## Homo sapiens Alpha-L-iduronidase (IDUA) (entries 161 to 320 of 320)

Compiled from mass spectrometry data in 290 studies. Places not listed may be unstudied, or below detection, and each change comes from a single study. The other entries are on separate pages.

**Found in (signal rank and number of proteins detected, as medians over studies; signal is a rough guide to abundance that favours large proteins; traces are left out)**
  liver sinusoidal endothelial cells | no. 4300 of 6800 (1 study)
  sperm | no. 4300 of 6800 (2 studies, 3200 to 5400)
  pericytes | no. 4200 of 6500 (1 study)
  pancreatic neuroendocrine neoplasm | no. 4400 of 7000 (1 study)
  jejunal mucosa | no. 4200 of 6400 (1 study)
  SH-SY5Y cells | no. 4900 of 8400 (3 studies, 4400 to 5000)
  pericytes (Homo sapiens with Severe acute respiratory syndrome coronavirus 2) | no. 4300 of 6500 (1 study)
  organotypic epidermis | no. 4400 of 6700 (1 study)
  mobilized peripheral blood CD34+ cells | no. 4900 of 8300 (1 study)
  placenta barrier model | no. 4500 of 7000 (1 study)
  NCI-H929 cells | no. 5000 of 8500 (1 study)
  mammary xenograft tumor (Homo sapiens with Mus musculus) | no. 4900 of 8100 (1 study)
  iPSC-derived neural cells | no. 4900 of 8300 (1 study)
  embryoid bodies | no. 5200 of 9000 (1 study)
  MDA-MB-231 cells | no. 5300 of 9400 (1 study)
  metastatic pancreatic ductal adenocarcinoma tumor | no. 4600 of 7000 (1 study)
  HT-1080 cells | no. 5200 of 8900 (1 study)
  HFFF-TERT fibroblasts (Homo sapiens with Vaccinia virus) | no. 4700 of 7200 (1 study)
  glioblastoma cells | no. 4700 of 7200 (3 studies, 4000 to 5000)
  pericytes (Homo sapiens with Human immunodeficiency virus 1 with Severe acute respiratory syndrome coronavirus 2) | no. 4400 of 6500 (1 study)
  PSN1 cells | no. 5200 of 8900 (1 study)
  HFFF2 cells (Homo sapiens with Human betaherpesvirus 5) | no. 4600 of 6800 (1 study)
  MCF10A cells | no. 4600 of 6800 (2 studies, 4300 to 5000)
  HFFF-TERT fibroblasts | no. 4700 of 7000 (1 study)
  MAST109 cells | no. 5300 of 8700 (1 study)
  hESC-derived organoids | no. 4800 of 7200 (1 study)
  LNCaP cells | no. 5000 of 7700 (2 studies, 3900 to 6200)
  Mast97 cells | no. 5500 of 8700 (1 study)
  breast | no. 5000 of 7300 (1 study)
  KCNR cells | no. 5600 of 8700 (1 study)
  A549 cells (Homo sapiens with Influenza A virus) | no. 5600 of 8800 (2 studies, 5500 to 5700)
  T-ALL cells | no. 5200 of 7500 (1 study)
  HCT116 cells | no. 5600 of 8500 (2 studies, 5300 to 5800)
  prefrontal cortex | no. 5800 of 8500 (1 study)
  SK-MEL-28 cells | no. 7100 of 11000 (1 study)

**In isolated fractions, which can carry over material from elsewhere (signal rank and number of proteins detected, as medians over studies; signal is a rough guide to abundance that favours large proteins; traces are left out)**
  colorectal cancer organoids, culture medium | no. 210 of 3700 (1 study)
  A549 cells, late endosomes (Homo sapiens with Influenza A virus) | no. 590 of 7200 (1 study)
  IMR-90 cells, lysosomes | no. 310 of 1300 (1 study)
  ASC52telo cells, extracellular vesicles | no. 760 of 3700 (1 study)
  LNCaP cells, extracellular vesicles | no. 940 of 3800 (1 study)
  nasal epithelial cells, mucus | no. 1000 of 4000 (1 study)
  engineered vascular tissue, soluble extract | no. 1900 of 8100 (1 study)
  A549 cells, early endosomes (Homo sapiens with Influenza A virus) | no. 2200 of 7400 (1 study)

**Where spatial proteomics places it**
  lysosome | MRC-5 cells, fibroblasts, HFFF2 cells, U2OS cells, SGBS adipocytes, SGBS preadipocytes, A549 cells
  nucleus (UniProt gives lysosome) | NCI-H1568 cells, NCI-H2009 cells, NCI-H727 cells

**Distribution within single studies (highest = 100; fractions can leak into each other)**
  central nervous system cancer cell lines 100, biliary tract cancer cell lines 54, pancreas cancer cell lines 52, breast cancer cell lines 49, down to autonomic ganglia cancer cell lines 15
  MCF7 cells 100, HCC1569 cells 90, HCC1187 cells 77, HCC70 cells 56, down to HCC1954 cells 44
  MCF7 cells 100, HCC1419 cells 94, MDA-MB-157 cells 87, T47D cells 71, down to HCC38 cells 49
  SUM185PE cells 100, MDA-MB-453 cells 26, MDA-MB-231 cells 21, HCC2157 cells 20, down to MDA-MB-468 cells 16
  foreskin fibroblasts 100, embryoid bodies 19, induced pluripotent stem cells 13
  foreskin fibroblasts 100, embryoid bodies 77, embryonic stem cells 35
  SK-MEL-3 cells 100, A375 cells 47, RPMI-7951 cells 39, SK-MEL-1 cells 29, down to SH-4 cells 22
  TMD5 cells 100, COG-LL-394h cells 95, COG-LL-355h cells 87, Kasumi-10 cells 78, down to COG-LL-356h cells 20
  TT cells 100, SU.86.86 cells 7, COR-L24 cells 1
  HUVEC 100, iPSC-derived endothelial cells 58, induced pluripotent stem cells 4
  stromal vascular fraction 100, white adipose tissue 38
  NCI-H1437 cells culture medium 100, NCI-H1975 cells culture medium 15, NCI-H23 cells culture medium 11

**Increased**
  gefitinib (48 h) vs untreated, both with control siRNA [human A431 epidermoid carcinoma cells]: 1.6-fold (n=3)
  bleomycin (60 ug/mL, 72 h) vs DMSO control [human A549 lung adenocarcinoma cells]: 2.2-fold (n=5)
  osteogenic induction for 14 days vs growth medium (day 0), mock control cells [human ASC/TERT1 adipose-derived mesenchymal stem cells carrying an empty vector]: 3.3-fold (n=3)
  osteogenic induction for 14 days vs growth medium (day 0), control shRNA cells [human ASC/TERT1 adipose-derived mesenchymal stem cells carrying a control shRNA vector]: 2.3-fold (n=3)
  day 70 vs day 0 of differentiation [human cerebral organoids derived from stem cells]: 1.4-fold (n=4)
  day 120 vs day 0 of differentiation [human cerebral organoids derived from stem cells]: 1.6-fold (n=4)
  cortical organoids (IDMA medium) vs undifferentiated iPSCs [10-week cortical organoids differentiated from human induced pluripotent stem cells vs human induced pluripotent stem cells (UCLiOO017-A-1 line)]: quantified only in IDMA organoid (n=3)
  cortical organoids (BrainPhys medium) vs undifferentiated iPSCs [10-week cortical organoids differentiated from human induced pluripotent stem cells vs human induced pluripotent stem cells (UCLiOO017-A-1 line)]: quantified only in BrainPhys organoid (n=3)
  embryoid body differentiation vs undifferentiated stem cells [embryoid bodies differentiated from human H9 embryonic stem cells vs human H9 embryonic stem cells]: 2.2-fold (n=3)
  doxycycline-induced EWSR1-ERG knockdown vs untreated [human EW-3 Ewing sarcoma cells with doxycycline-inducible EWSR1-ERG shRNA]: 3.1-fold (n=3)
  YRDC knockdown vs control knockdown, both in high threonine medium [human GSC456 glioblastoma stem cells]: 2-fold (n=4)
  hypoxia (1% O2, 1 week) vs normoxia (21% O2) [human HEK293 wild-type cells]: 1.9-fold (n=3)
  doxycycline-induced AFG3L2 E408Q vs uninduced (DMSO) [human HEK cells with inducible His-tagged AFG3L2]: 1.8-fold (n=5)
  14 days on 3D PDMS scaffolds vs day 0 [CD34-positive hematopoietic stem cells from mobilized peripheral blood of healthy donors, expanded in vitro]: 2-fold (n=4)
  PHD2 and GSTP1 double knockout vs control [human HT29 colorectal cancer cells]: 4.7-fold (n=3)
  replicative senescent vs proliferative, both ATP-supplemented [NP-40-insoluble fraction of human IMR90 lung fibroblasts]: quantified only in Senescent ATP (n=4)
  replicative senescent vs proliferative [NP-40-soluble fraction of human IMR90 lung fibroblasts]: 2.2-fold (n=4)
  replicative senescent vs proliferative, both ATP-supplemented [NP-40-soluble fraction of human IMR90 lung fibroblasts]: 2.4-fold (n=4)
  replicative senescent vs proliferative [total lysate of human IMR90 lung fibroblasts]: 2.4-fold (n=4)
  Inflachromene (5 days) vs untreated [proliferative early-passage human IMR90 lung fibroblasts]: 1.9-fold (n=3)
  serum starvation (0.01% FBS, 1 day) vs complete medium [proliferative early-passage human IMR90 lung fibroblasts]: 2.4-fold (n=3)
  replicative senescent vs proliferative cells [human IMR90 lung fibroblasts]: 1.6-fold (n=4)
  replicative senescence vs proliferative cells [human IMR90 lung fibroblasts]: 1.7-fold (n=4)
  replicative senescence vs proliferative [human IMR90 lung fibroblasts]: 1.9-fold (n=4)
  replicative senescence vs proliferative, both treated with 8 uM Bortezomib for 4 h [human IMR90 lung fibroblasts]: 1.8-fold (n=4)
  day 4 vs day 0 of neuronal differentiation [H9 human embryonic stem cells differentiating into induced neurons by NGN2 induction]: 1.7-fold (n=2)
  day 6 vs day 0 of neuronal differentiation [H9 human embryonic stem cells differentiating into induced neurons by NGN2 induction]: 2.2-fold (n=2)
  day 8 vs day 0 of neuronal differentiation [H9 human embryonic stem cells differentiating into induced neurons by NGN2 induction]: 2.7-fold (n=2)
  day 10 vs day 0 of neuronal differentiation [H9 human embryonic stem cells differentiating into induced neurons by NGN2 induction]: 2.6-fold (n=2)
  day 12 vs day 0 of neuronal differentiation [H9 human embryonic stem cells differentiating into induced neurons by NGN2 induction]: 2.6-fold (n=2)
  day 7 of neuronal induction vs undifferentiated iPSCs [human iPSC-derived cells carrying doxycycline-inducible NGN2, cultured feeder-free]: quantified only in Day 7 neurons (n=3)
  day 14 of neuronal induction vs undifferentiated iPSCs [human iPSC-derived cells carrying doxycycline-inducible NGN2, cultured feeder-free]: quantified only in Day 14 neurons (n=3)
  day 60 vs day 5 of maturation, cTnC D65A mutant [human iPSC-derived cardiomyocytes]: 4.7-fold (n=3)
  iPSC-derived endothelial cells (day 21) vs undifferentiated iPSCs [human iPSC-derived endothelial cells vs human induced pluripotent stem cells]: 13-fold (n=3)
  day 17 of differentiation vs day 0 [human induced pluripotent stem cells differentiated into keratinocytes in culture]: 6.8-fold (n=5)
  day 7 of neuronal differentiation vs undifferentiated iPSCs [human KOLF2.1J iPSCs differentiated into neurons in culture]: 1400-fold (n=5)
  day 10 of neuronal differentiation vs undifferentiated iPSCs [human KOLF2.1J iPSCs differentiated into neurons in culture]: 1900-fold (n=5)
  day 14 of neuronal differentiation vs undifferentiated iPSCs [human KOLF2.1J iPSCs differentiated into neurons in culture]: 4300-fold (n=5)
  day 21 of neuronal differentiation vs undifferentiated iPSCs [human KOLF2.1J iPSCs differentiated into neurons in culture]: 6300-fold (n=5)
  day 28 of neuronal differentiation vs undifferentiated iPSCs [human KOLF2.1J iPSCs differentiated into neurons in culture]: 6200-fold (n=5)
  day 9 of differentiation vs day 0 iPSCs [human Ff-I01 iPSCs differentiated into hepatocyte-like cells in 2D culture]: 2.2-fold (n=3)
  day 11 of differentiation vs day 0 iPSCs [human Ff-I01 iPSCs differentiated into hepatocyte-like cells in 2D culture]: 3.6-fold (n=3)
  day 13 of differentiation vs day 0 iPSCs [human Ff-I01 iPSCs differentiated into hepatocyte-like cells in 2D culture]: 4.5-fold (n=3)
  day 17 of differentiation vs day 0 iPSCs [human Ff-I01 iPSCs differentiated into hepatocyte-like cells in 2D culture]: 14-fold (n=2)
  day 21 of differentiation vs day 0 iPSCs [human Ff-I01 iPSCs differentiated into hepatocyte-like cells in 2D culture]: 8.7-fold (n=3)
  MYLIP knockdown vs non-targeting control [lysosomes isolated by Lyso-IP from human K562 CRISPRi cells (total lysosomal extract)]: 1.5-fold (n=3)
  day 34 vs day 22 of differentiation [kidney organoids differentiated from human induced pluripotent stem cells]: 5.2-fold (n=3)
  differentiation day 1 (24 h) vs proliferating myoblasts (day -1) [immortalized human KM155C25 skeletal muscle satellite cells]: 1.4-fold (n=3)
  differentiation day 2 (48 h) vs proliferating myoblasts (day -1) [immortalized human KM155C25 skeletal muscle satellite cells]: 1.6-fold (n=3)
  differentiation day 3 (72 h) vs proliferating myoblasts (day -1) [immortalized human KM155C25 skeletal muscle satellite cells]: 1.7-fold (n=3)
  differentiation day 4 (96 h) vs proliferating myoblasts (day -1) [immortalized human KM155C25 skeletal muscle satellite cells]: 1.8-fold (n=3)
  hepatocellular carcinoma tumor vs adjacent non-tumor tissue [liver tissue from patients with hepatocellular carcinoma]: 3.2-fold (n=124)
  hepatocellular carcinoma tumor vs adjacent non-tumorous liver [immune cell-depleted cell pellets (tumor, hepatocyte and stromal cells) from liver tissue of patients with hepatocellular carcinoma]: 2.2-fold (n=29)
  co-culture with neural progenitor cells vs spheroids alone [human MCF-7 breast cancer cells FACS-sorted from 3D spheroids]: 3.4-fold (n=4)
  STARD7 shRNA knockdown vs control shRNA [human MCF7 breast cancer cells]: 2.9-fold (n=3)
  SETDB1 knockdown vs control siRNA, both with TGFb1 [conditioned medium of immortalized Duchenne muscular dystrophy human myotubes]: quantified only in siSETDB1 + TGFb (n=3)
  day 120 vs day 40 in hSYN1::dTomato+ neurons [hSYN1::dTomato-positive cells FACS-sorted from telencephalic organoids grown from human H9 dual reporter stem cells]: 1.4-fold (n=3)
  RMC-7977 (168 h) vs DMSO [human PANC-1 pancreatic cancer cells]: 1.7-fold (n=3)
  day 3 vs day 0 of neuronal induction, 2D culture [human ReNcell neural stem cells differentiated into neurons]: 2.4-fold (n=2)
  day 8 vs day 0 of neuronal induction, 2D culture [human ReNcell neural stem cells differentiated into neurons]: 4.2-fold (n=2)
  day 18 vs day 0 of neuronal induction, 2D culture [human ReNcell neural stem cells differentiated into neurons]: 9.4-fold (n=2)
  day 3 vs day 0 of neuronal induction, 3D culture [human ReNcell neural stem cells differentiated into neurons]: 2.9-fold (n=2); this study has 2 more such comparisons
  palbociclib alone (enlarged) vs palbociclib plus Torin1 for 6 days [human RPE1 cells arrested in G1 with palbociclib]: 1.6-fold (n=3)
  differentiated vs undifferentiated, wild type [human SH-SY5Y neuroblastoma cells]: 4.5-fold (n=3)
  retinoic acid in 10% FBS for 6 days vs undifferentiated [human SH-SY5Y neuroblastoma cells]: 3-fold (n=3)
  retinoic acid then retinoic acid plus TPA in 10% FBS for 6 days vs undifferentiated [human SH-SY5Y neuroblastoma cells]: 3.2-fold (n=3)
  retinoic acid in 3% FBS for 6 days vs undifferentiated [human SH-SY5Y neuroblastoma cells]: 2.9-fold (n=3)
  retinoic acid then retinoic acid plus TPA in 3% FBS for 6 days vs undifferentiated [human SH-SY5Y neuroblastoma cells]: 3.5-fold (n=3)
  differentiation for 10 days vs undifferentiated, wild type [human SH-SY5Y neuroblastoma cells]: 2.6-fold (n=3)
  abrocitinib 4 weeks vs before treatment, lesional skin [skin tape strips from adults with moderate-to-severe atopic dermatitis, abrocitinib arm]: 4.7-fold (n=11)
  DOT1L inhibitor plus EZH2 inhibitor vs DMSO [human SU-DHL-6 diffuse large B cell lymphoma cells]: 1.7-fold (n=4)
  PMA-differentiated M0 macrophages vs undifferentiated THP-1 monocytes [PMA-differentiated human THP-1 macrophages vs human THP-1 cells]: 3.2-fold (n=3)
  temozolomide for 3 days vs untreated [human U251 glioblastoma cells under continuous temozolomide treatment]: 1.5-fold (n=5)
  temozolomide for 6 days vs untreated [human U251 glioblastoma cells under continuous temozolomide treatment]: 1.6-fold (n=5)
  temozolomide for 10 days vs untreated [human U251 glioblastoma cells under continuous temozolomide treatment]: 1.6-fold (n=5)
  temozolomide for 13 days vs untreated [human U251 glioblastoma cells under continuous temozolomide treatment]: 2.9-fold (n=5)
  aging vs control [human WI-38 fibroblast cells]: 4.5-fold

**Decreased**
  adipogenic differentiation (14 days) vs undifferentiated [human bone marrow-derived mesenchymal stromal cells expanded in culture]: 2-fold (n=5)
  Plasmax vs DMEM culture medium [human CRL-1620 brain cancer cells]: quantified only in DMEM (n=3)
  rosiglitazone vs solvent control [adipocytes differentiated in culture from stromal vascular fraction cells of human subcutaneous adipose tissue]: 2.5-fold (n=7)
  HCMV infection (72 h) vs mock, in wild-type cells [human HFF-1 foreskin fibroblasts]: 1.7-fold (n=4)
  iPSC 201B7 vs parental dermal fibroblasts [human induced pluripotent stem cells 201B7 vs human dermal fibroblasts HDF1388 in culture]: quantified only in Fibroblasts (n=3)
  ATP6V1E1 knockdown vs non-targeting control [lysosomes isolated by Lyso-IP from human K562 CRISPRi cells (total lysosomal extract)]: 4-fold (n=3)
  large cell neuroendocrine carcinoma vs adenocarcinoma [early-stage non-small cell lung cancer tumours]: 1.5-fold (n=10)
  stimulation (anti-CD3/CD28, IL-12, IL-18, 18 h) vs IL-2 only [IL-2 expanded human MAIT cells isolated from blood and cultured]: 1.9-fold (n=4)
  doxycycline-induced expanded PABPN1 (Ala16) vs vehicle [cytosolic fraction of human MB135 myoblasts with inducible PABPN1 Ala16]: 2-fold (n=3)
  tamoxifen-resistant (TAMR) vs parental, both serum-starved and unstimulated [human MCF7 breast cancer cells]: 2.3-fold (n=3)
  day 59 duct-like organoids vs day 13 pancreatic progenitors [pancreatic cells differentiated in vitro from human embryonic stem cell line HUES8]: 1.5-fold (n=3)
  JNJ-64619178 plus indisulam (96 h) vs DMSO [human PSN1 pancreatic cancer cells]: 2.3-fold (n=8)
  48 h after enzymatic dissociation vs undissociated monolayer [human induced pluripotent stem cell-derived retinal pigment epithelium monolayers]: 1.5-fold (n=3)
  oscillatory shear stress vs static [human umbilical vein endothelial cells (HUVEC) cultured under flow or static conditions]: 1.5-fold (n=4)

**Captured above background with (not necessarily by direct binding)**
  HA-calnexin pull-down vs HA tag alone, mock-infected [anti-HA pull-downs from human A549 cells constitutively expressing HA-tagged proteins]: quantified only in CNX mock (n=4)
  ppsHA pull-down vs biotin alone [pull-downs with NeutrAvidin beads from lysates of human bone marrow stromal cells]: 2.4-fold (n=5)
  PHB2-BirA*-Flag pull-down vs BirA*-Flag alone [streptavidin pull-downs from human cultured cells expressing BirA*-Flag fusions]: 4.6-fold (n=3)
  3D spheres enriched for cancer stem cells vs adherent 2D culture [primary high-grade serous ovarian cancer cells derived from patient ascites and cultured ex vivo]: 3.7-fold (n=10)

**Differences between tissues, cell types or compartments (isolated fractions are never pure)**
  late vs early endosomes, infected without amphotericin B [Homo sapiens A549 cells]: 5.6-fold higher (n=3)
  primary adipocytes vs stromal vascular fraction [Homo sapiens]: 3.5-fold lower (n=7)
  blood outgrowth endothelial cells vs umbilical vein endothelial cells, both untreated [Homo sapiens]: 2-fold higher (n=3)
  FOXJ1-positive vs FOXJ1-negative epithelium [laser-microdissected epithelial cells from human fallopian tube lesions and high-grade serous carcinoma]: 1.5-fold lower (n=25)
  fibroblasts vs iPSCs [Homo sapiens]: 6.2-fold higher (n=3)
  foreskin fibroblasts vs H9 embryonic stem cells [Homo sapiens]: 2.9-fold higher (n=3)
  HUVECs vs iPSCs [Homo sapiens]: 25-fold higher (n=3)
  whole adipose tissue vs stromal vascular fraction [Homo sapiens]: 2.5-fold lower (n=7)